Title: Zea mays LOC100381466 (Putative elongation factor 1-gamma 2)

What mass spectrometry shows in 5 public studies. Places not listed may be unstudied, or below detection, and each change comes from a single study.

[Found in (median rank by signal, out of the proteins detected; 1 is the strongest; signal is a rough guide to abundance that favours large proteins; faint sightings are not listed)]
- leaf | rank 360 of 1500 (1 study)
- root | rank 560 of 1600 (4 studies, 270 to 780)
- embryo | rank 870 of 1700 (1 study)
- callus | rank 940 of 1400 (1 study)

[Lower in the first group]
- PEG osmotic stress vs control in sensitive line, in roots of popcorn maize seedlings of the osmotic-sensitive inbred line 1877-3: quantified only in Sensitive control (n=3)